# BT_1696 Oxaloacetate decarboxylase beta chain in Bacteroides thetaiotaomicron

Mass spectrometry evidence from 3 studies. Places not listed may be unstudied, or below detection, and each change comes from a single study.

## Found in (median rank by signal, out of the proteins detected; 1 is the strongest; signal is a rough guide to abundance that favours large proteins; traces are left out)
  cultured cells — no. 840 of 2200 (1 study)

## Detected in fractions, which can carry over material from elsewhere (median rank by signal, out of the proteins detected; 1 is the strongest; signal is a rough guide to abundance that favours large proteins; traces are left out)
  cultured cells, membranes — no. 300 of 3200 (1 study)

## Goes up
  Bacteroides thetaiotaomicron VPI-5482 cultures in minimal medium | egg-white protein vs glucose as sole carbon source | 3.2x (n=3)
  Bacteroides thetaiotaomicron VPI-5482 cultures in minimal medium | mucin vs glucose as sole carbon source | 5.6x (n=3)
  Bacteroides thetaiotaomicron VPI-5482 cultures in minimal medium | soy protein vs glucose as sole carbon source | 5.5x (n=3)
  Bacteroides thetaiotaomicron VPI-5482 cultures in minimal medium | yeast protein vs glucose as sole carbon source | 4.6x (n=3)
  whole cells of Bacteroides thetaiotaomicron VPI-5482 | rokA deletion in ppGpp0 background vs ppGpp0 alone | 1.7x (n=6)

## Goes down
  whole cells of Bacteroides thetaiotaomicron VPI-5482 | BT1221 (G6PDH) deletion vs wild type | 1.6x (n=6)